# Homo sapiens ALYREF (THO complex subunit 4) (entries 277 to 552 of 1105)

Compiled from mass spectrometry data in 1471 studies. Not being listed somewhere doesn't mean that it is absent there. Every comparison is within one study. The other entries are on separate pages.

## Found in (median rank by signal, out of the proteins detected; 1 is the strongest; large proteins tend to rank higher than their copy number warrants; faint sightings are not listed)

AC16 cells (Homo sapiens with Severe acute respiratory syndrome coronavirus 2)	#540 of 4400 (1 study)
MDA-MB-468 cells	#620 of 5600 (5 studies, 490 to 3300)
cardiac endothelial cells	#760 of 8400 (1 study)
MCF7 cells	#530 of 4100 (38 studies, middle half 310 to 900)
pluripotent stem cell-derived neurons	#530 of 4100 (1 study)
ARPE-19 cells	#670 of 6600 (2 studies, 480 to 860)
ME-1 cells	#630 of 5800 (1 study)
Huh7 cells (Homo sapiens with Severe acute respiratory syndrome coronavirus 2)	#640 of 5900 (2 studies, 580 to 690)
SK-N-SH cells (Homo sapiens with Severe acute respiratory syndrome coronavirus 2)	#570 of 4600 (1 study)
MEL202 R625G-DEG cells	#740 of 7900 (1 study)
fibroblasts (Homo sapiens with Human betaherpesvirus 5)	#700 of 6900 (1 study)
pancreatic cancer cells	#670 of 6300 (3 studies, 280 to 710)
bone marrow leukemic blasts	#390 of 2200 (1 study)
OKF6/TERT1 cells	#540 of 4100 (1 study)
intestine	#410 of 2400 (2 studies, 190 to 640)
PNT1A cells	#620 of 5300 (1 study)
RKO cells	#610 of 5200 (9 studies, middle half 540 to 780)
PSN1 cells	#800 of 8900 (1 study)
A1847 cells	#560 of 4400 (1 study)
SW1463 cells	#790 of 8600 (1 study)
astrocytes (Homo sapiens with Severe acute respiratory syndrome coronavirus 2)	#640 of 5600 (1 study)
U-87 MG cells	#610 of 5200 (4 studies, 300 to 1700)
HGEK-16 gingival keratinocytes (Homo sapiens with Aggregatibacter actinomycetemcomitans)	#500 of 3300 (1 study)
A2780 cells	#670 of 6100 (4 studies, 370 to 1200)
epidermal keratinocytes	#470 of 2900 (3 studies, 250 to 510)
esophageal epithelium	#430 of 2500 (1 study)
liver endothelial cells	#800 of 8400 (1 study)
MM.1S cells	#650 of 5600 (8 studies, middle half 390 to 880)
SK-OV-3 cells	#510 of 3400 (6 studies, 160 to 1100)
JHOC-5 cells	#730 of 6900 (2 studies, 330 to 1100)
nasal epithelium ALI culture	#580 of 4300 (1 study)
cortical neurons	#410 of 2200 (1 study)
lentoid bodies	#820 of 8700 (1 study)
BEAS-2B cells	#440 of 2500 (3 studies, 260 to 470)
pericytes (Homo sapiens with Human immunodeficiency virus 1 with Severe acute respiratory syndrome coronavirus 2)	#710 of 6500 (1 study)
NCI-H1975 cells	#660 of 5500 (2 studies, 240 to 1100)
Huh7 cells (Homo sapiens with Zika virus)	#380 of 1800 (1 study)
nasal epithelium ALI culture (Homo sapiens with Severe acute respiratory syndrome coronavirus 2)	#580 of 4300 (1 study)
Ishikawa cells	#650 of 5400 (2 studies, 340 to 960)
H4 cells	#640 of 5100 (1 study)
embryonic stem cells	#750 of 7100 (6 studies, 160 to 1300)
umbilical vein endothelial cells	#570 of 4100 (6 studies, 370 to 1200)
medial ganglionic eminence	#250 of 760 (1 study)
iPS cells	#520 of 3400 (5 studies, 430 to 780)
dermal lymphatic endothelial cells	#610 of 4600 (1 study)
2102Ep cells	#510 of 3200 (1 study)
NALM-6 cells	#820 of 8100 (1 study)
THP-1 cells (Homo sapiens with Mycobacterium marinum)	#500 of 3100 (1 study)
meibomian gland carcinoma cells	#560 of 3800 (1 study)
MCF10A cells	#610 of 4500 (10 studies, middle half 490 to 790)
H226 cells	#510 of 3100 (1 study)
intrahepatic cholangiocarcinoma cell lines	#470 of 2700 (1 study)
low-density neutrophils	#520 of 3200 (1 study)
HL-60 cells	#620 of 4600 (6 studies, 260 to 1200)
SK-N-SH cells (Homo sapiens with Japanese encephalitis virus)	#520 of 3200 (1 study)
PANC-1 and stellate cell co-culture	#430 of 2200 (1 study)
Caki-2 cells	#420 of 2100 (2 studies, 400 to 450)
KGN cells	#600 of 4100 (3 studies, 510 to 650)
adrenal medulla	#460 of 2400 (1 study)
SK-N-SH cells	#540 of 3300 (1 study)
breast cell lines	#450 of 2300 (1 study)
LUHMES cells	#640 of 4700 (2 studies, 480 to 810)
adipose-derived stem cells	#520 of 3100 (1 study)
prostate tumor orthograft (Homo sapiens with Mus musculus)	#510 of 3000 (1 study)
THP-1 macrophages	#590 of 4000 (10 studies, middle half 500 to 910)
SW48 cells	#550 of 3400 (1 study)
enteroids	#750 of 6300 (1 study)
activated CD4+ T cells	#550 of 3400 (1 study)
MelJuSo cells	#670 of 5000 (2 studies, 500 to 840)
HEL92.1.7 cells	#730 of 5800 (1 study)
Huh-7 Lunet cells	#490 of 2700 (1 study)
SEM cells	#860 of 8100 (1 study)
QBI-293 cells	#800 of 7000 (1 study)
Patu-T cells	#500 of 2800 (1 study)
PC-3 cells	#730 of 5800 (10 studies, middle half 590 to 1800)
colorectal cancer organoids	#760 of 6200 (3 studies, 440 to 950)
ECRF24 cells	#560 of 3300 (1 study)
brainstem organoids	#530 of 3000 (1 study)
NT2-D1 cells	#670 of 4800 (1 study)
mature monocyte-derived dendritic cells	#600 of 3800 (1 study)
A549 cells (Homo sapiens with Influenza B virus)	#710 of 5300 (1 study)
amniotic fluid cells	#510 of 2700 (1 study)
HGEK-16 gingival keratinocytes (Homo sapiens with Aggregatibacter aphrophilus)	#560 of 3300 (1 study)
HGEK-16 gingival keratinocytes (Homo sapiens with Aggregatibacter aphrophilus with Aggregatibacter actinomycetemcomitans)	#560 of 3300 (1 study)
MDA-MB-231 cells	#630 of 4100 (39 studies, middle half 410 to 910)
pancreatic cancer cell lines	#580 of 3500 (1 study)
glioblastoma tumor	#550 of 3100 (1 study)
Huh7 cells (Homo sapiens with SARS coronavirus)	#790 of 6500 (1 study)
monocyte-derived mature dendritic cells	#610 of 3900 (1 study)
H9 embryonic stem cells	#660 of 4600 (1 study)
iPSC-derived cortical neurons	#730 of 5500 (2 studies, 300 to 1200)
AMO-1 cells	#620 of 3900 (2 studies, 200 to 1000)
HK-2 cells (Homo sapiens with Severe acute respiratory syndrome coronavirus 2)	#650 of 4300 (1 study)
H441 cells	#860 of 7600 (3 studies, 560 to 1100)
TEX cells	#820 of 6800 (1 study)
U2OS cells	#690 of 4800 (20 studies, middle half 360 to 990)
proximal tubular epithelial cells	#800 of 6400 (1 study)
A431/CCKBR cells	#590 of 3500 (1 study)
SW1990 cells	#840 of 7000 (1 study)
DAOY cells	#770 of 5900 (2 studies, 540 to 1000)
Calu-3 cells	#870 of 7400 (2 studies, 630 to 1100)
cerebellar cortex	#290 of 790 (1 study)
myotubes	#510 of 2500 (3 studies, 410 to 1300)
Caco-2 cells (Homo sapiens with Severe acute respiratory syndrome coronavirus 2)	#730 of 5100 (4 studies, 330 to 1200)
trophectoderm stem cells	#560 of 3000 (1 study)
peripheral blood mononuclear cells	#790 of 5900 (5 studies, 540 to 2200)
A-498 cells	#750 of 5300 (2 studies, 380 to 1100)
NIH:OVCAR-3 cells	#720 of 4900 (1 study)
MDA-MB-435 cells	#460 of 2000 (1 study)
induced regulatory T cells	#610 of 3500 (1 study)
medulloblastoma	#910 of 7700 (2 studies, 830 to 980)
tumor pericytes	#770 of 5600 (1 study)
monocyte-derived mature dendritic cells (Homo sapiens with Human alphaherpesvirus 1)	#650 of 3900 (1 study)
SCC61 cells	#600 of 3300 (1 study)
mature monocyte-derived dendritic cells (Homo sapiens with human herpesvirus 2)	#640 of 3800 (1 study)
HPAF-II cells	#540 of 2700 (3 studies, 400 to 1000)
SK-N-SH cells (Homo sapiens with West Nile virus)	#590 of 3200 (1 study)
monocyte-derived mature dendritic cells (Homo sapiens with Human alphaherpesvirus 2)	#650 of 3900 (1 study)
HFF-1 cells (Homo sapiens with Human betaherpesvirus 5)	#750 of 5100 (1 study)
BT-20 cells	#810 of 6000 (2 studies, 800 to 830)
dermal interstitial fluid	#380 of 1300 (1 study)
1BR3-hTERT cells	#900 of 7400 (1 study)
KBM-7 cells	#920 of 7500 (1 study)
Burkitt lymphoma tumor	#730 of 4900 (1 study)
BT40 cells	#720 of 4600 (1 study)
Huh7 cells (Homo sapiens with MERS coronavirus)	#880 of 6900 (1 study)
triple-negative breast cancer cells	#500 of 2300 (1 study)
ABC-1 cells	#620 of 3300 (1 study)
CHLA-266 cells	#560 of 2700 (1 study)
HaCaT cells	#540 of 2500 (9 studies, middle half 430 to 690)
intestinal epithelial cell monolayers	#790 of 5500 (1 study)
low-grade serous ovarian carcinoma cell lines	#790 of 5500 (1 study)
bronchial epithelial cells (Homo sapiens with Severe acute respiratory syndrome-related coronavirus)	#790 of 5400 (1 study)
MOLM-13 cells	#750 of 4800 (4 studies, 340 to 1300)
CD8+ T cell clones	#580 of 2800 (1 study)
T2 cells	#740 of 4700 (1 study)
LP-1 cells	#980 of 8100 (1 study)
PC-3 and PC-3M cells	#560 of 2600 (1 study)
small intestine epithelium	#320 of 890 (1 study)
RPTEC/TERT1 cells	#630 of 3300 (2 studies, 610 to 650)
MOLT-4 cells	#820 of 5600 (2 studies, 760 to 870)
OPM-2 cells	#990 of 8100 (1 study)
786-O cells	#480 of 1900 (2 studies, 370 to 580)
RPE1 cells	#610 of 3000 (5 studies, 530 to 810)
cerebellar white matter	#330 of 890 (1 study)
ChiPS4 cells	#680 of 3900 (1 study)
MUTZ-3 cells	#710 of 4200 (1 study)
mature monocyte-derived dendritic cells (Homo sapiens with human herpesvirus 1)	#680 of 3800 (1 study)
medulloblastoma tumor	#1000 of 8300 (1 study)
N/TERT keratinocytes	#760 of 4700 (1 study)
A549 cells (Homo sapiens with Human adenovirus C serotype 5)	#830 of 5600 (1 study)
SNU-C5 cells (Homo sapiens with Escherichia coli)	#1100 of 9100 (1 study)
LNCaP-abl cells	#480 of 1900 (1 study)
Ewing sarcoma xenograft tumors (Homo sapiens with Mus musculus)	#840 of 5600 (1 study)
Huh1 cells	#870 of 5900 (2 studies, 410 to 1300)
SUM159PT cells	#850 of 5600 (6 studies, 120 to 3100)
naive B cells	#660 of 3300 (2 studies, 540 to 780)
KM12 cells	#850 of 5500 (2 studies, 300 to 1400)
esophagus	#670 of 3400 (5 studies, 390 to 1600)
ileum	#680 of 3500 (1 study)
choroid plexus organoids	#910 of 6300 (1 study)
HepAD38 cells	#760 of 4400 (1 study)
H4 neuroglioma cells	#680 of 3500 (1 study)
WM239A cells	#970 of 7200 (1 study)
SNU-387 cells	#920 of 6300 (2 studies, 460 to 1400)
C-28/I2 cells	#720 of 3800 (1 study)
TT cells	#1000 of 8100 (1 study)
D283 Med cells	#1100 of 9600 (1 study)
HFF-1 cells	#800 of 4700 (4 studies, 620 to 1200)
LNCaP cells	#820 of 5000 (8 studies, middle half 490 to 1200)
breast tumor	#710 of 3700 (8 studies, middle half 500 to 920)
BPH1 cells	#460 of 1600 (1 study)
BT12 cells	#570 of 2400 (1 study)
dermal fibroblasts	#880 of 5700 (9 studies, middle half 740 to 1100)
cartilage chondrocytes	#650 of 3100 (1 study)
AML blasts	#900 of 5800 (2 studies, 400 to 1400)
lung tumor	#820 of 4700 (5 studies, 360 to 1700)
Ewing sarcoma cells	#1000 of 7300 (1 study)
pancreatic ductal adenocarcinoma xenograft (Homo sapiens with Mus musculus)	#630 of 2800 (1 study)
KMS-34 cells	#820 of 4700 (1 study)
cortical organoids	#840 of 4800 (5 studies, 310 to 2700)
cardiac organoids	#880 of 5200 (2 studies, 700 to 1100)
Huh7 cells (Homo sapiens with Poliovirus)	#510 of 1800 (1 study)
ES-2 cells	#840 of 4800 (1 study)
small airway	#620 of 2600 (1 study)
HPDE cells	#610 of 2500 (1 study)
bronchial epithelial cells (Homo sapiens with Severe acute respiratory syndrome coronavirus 2)	#890 of 5400 (1 study)
mammary epithelial and breast cancer cell lines	#800 of 4300 (1 study)
A431 cells	#960 of 6200 (4 studies, 210 to 1200)
meninges	#690 of 3100 (1 study)
DU145 cells	#970 of 6200 (2 studies, 890 to 1000)
HCT-15 cells	#940 of 5900 (2 studies, 750 to 1100)
THP-1 cells (Homo sapiens with Semliki Forest virus)	#870 of 4900 (1 study)
lung alveoli	#510 of 1700 (1 study)
SNU-C5 cells	#1100 of 8000 (1 study)
intracellular in epithelial cells (Pseudomonas aeruginosa with Homo sapiens)	#810 of 4200 (1 study)
mature scar	#470 of 1400 (1 study)
CD4+CCR6+ T cells	#880 of 5000 (1 study)
U937 cells	#910 of 5400 (6 studies, 520 to 1700)
DKFZ-BT66 cells	#950 of 5700 (1 study)
articular chondrocytes	#1100 of 7200 (1 study)
CD8+ T cells	#610 of 2400 (4 studies, 370 to 880)
AGS cells	#910 of 5300 (3 studies, 590 to 1100)
coronary artery endothelial cells	#790 of 3900 (4 studies, 650 to 1000)
KM12L4a cells	#940 of 5600 (1 study)
cholangiocytes	#1100 of 7500 (1 study)
OVSAHO cells	#890 of 5000 (1 study)
jejunal enteroids	#1000 of 6700 (1 study)
intermediate monocytes	#820 of 4100 (1 study)
1411H cells	#580 of 2100 (1 study)
A549-hACE2 cells (Homo sapiens with Severe acute respiratory syndrome coronavirus 2)	#1000 of 6700 (1 study)
PL45 cells	#640 of 2500 (1 study)
HMEC-1 cells	#740 of 3300 (1 study)
SeAx cells	#760 of 3500 (1 study)
thrombus	#620 of 2300 (1 study)
ReN-derived astrocytes	#620 of 2300 (1 study)
iPSC-derived cardiac cells	#1100 of 6800 (1 study)
WM-266-4 cells	#640 of 2500 (1 study)
TIG-3 cells	#1100 of 6700 (1 study)
bronchial epithelial cells	#790 of 3700 (3 studies, 770 to 1100)
OCI cells	#700 of 2900 (1 study)
LN-18 cells	#620 of 2300 (1 study)
DKFZ-BT40 cells	#980 of 5600 (1 study)
bone marrow-derived mesenchymal stromal cells	#340 of 650 (1 study)
LNCaP AI cells	#1100 of 6700 (1 study)
granulosa cells	#830 of 4000 (4 studies, 520 to 1400)
thyroid	#580 of 1900 (3 studies, 530 to 1400)
HFFF-TERT fibroblasts (Homo sapiens with human cytomegalovirus)	#1000 of 5800 (1 study)
ileal surface epithelium	#430 of 1100 (1 study)
iPSC-derived astrocytes	#1100 of 6800 (4 studies, 830 to 1800)
microglia	#1100 of 7200 (1 study)
LM3 cells	#970 of 5300 (1 study)
bone marrow mesenchymal stem cells	#840 of 4000 (3 studies, 690 to 1100)
subplate	#380 of 830 (1 study)
MDA-MB-415 cells	#850 of 4000 (1 study)
A549-hACE2 cells	#1100 of 6700 (1 study)
olfactory neuroepithelial cells	#730 of 2900 (1 study)
fibroblasts	#1000 of 5700 (6 studies, 280 to 1500)
stratum corneum	#800 of 3500 (1 study)
internal thoracic artery endothelial cells	#740 of 3000 (1 study)
stem cell-derived cardiomyocyte aggregates	#840 of 4000 (1 study)
SUIT-2.028 cells	#560 of 1700 (1 study)
BT-474 cells	#1000 of 5800 (4 studies, 200 to 3500)
MRC-5 cells	#660 of 2400 (2 studies, 630 to 690)
lymph node	#600 of 2000 (1 study)
jejunal enterocytes	#1100 of 6200 (1 study)
Purkinje cells	#780 of 3400 (1 study)
neuroblastoma cells	#540 of 1600 (3 studies, 260 to 550)
astrocytes	#860 of 4000 (3 studies, 770 to 1000)
liver metastasis	#1100 of 7000 (1 study)
alveolar type 2 epithelial cells	#690 of 2600 (1 study)
SUIT-2 cells	#650 of 2300 (2 studies, 630 to 680)
H1792 cells	#740 of 2900 (1 study)
AsPC-1 cells	#860 of 4000 (3 studies, 580 to 1300)
UM-UC-3 cells	#880 of 4100 (2 studies, 650 to 1100)
Calu-3 cells (Homo sapiens with Severe acute respiratory syndrome coronavirus 2)	#1200 of 7400 (4 studies, 700 to 1500)
T24 cells	#910 of 4400 (4 studies, 670 to 1500)
kidney tubular epithelial cells	#1300 of 9200 (1 study)
cardiac fibroblasts	#780 of 3200 (2 studies, 760 to 800)
HFFF-TERT fibroblasts	#1200 of 6900 (2 studies, 740 to 1600)
colon goblet cells	#1100 of 6800 (1 study)
brain microvascular endothelial cells	#970 of 4900 (5 studies, 570 to 1000)
cerebral cortex	#1000 of 5500 (5 studies, 200 to 2500)
OECM-1 cells	#1100 of 6700 (1 study)
Hs 578T cells	#1000 of 5600 (2 studies, 660 to 1400)
HFFF2 cells (Homo sapiens with Human betaherpesvirus 5)	#1200 of 6800 (1 study)
induced neurons	#1100 of 5900 (5 studies, 530 to 1600)
colon organoids	#810 of 3300 (3 studies, 380 to 2200)
tonsil	#840 of 3600 (2 studies, 730 to 950)
liver sinusoidal endothelial cells	#1200 of 6800 (1 study)
HFFF-TERT fibroblasts (Homo sapiens with Vaccinia virus)	#1200 of 6900 (2 studies, 740 to 1600)
anus	#710 of 2600 (1 study)
B cells	#760 of 2900 (3 studies, 700 to 970)
endothelial cells	#730 of 2700 (2 studies, 210 to 1300)
pancreatic tumor epithelium	#800 of 3200 (1 study)
fibroblasts (Homo sapiens with human cytomegalovirus)	#1200 of 6600 (1 study)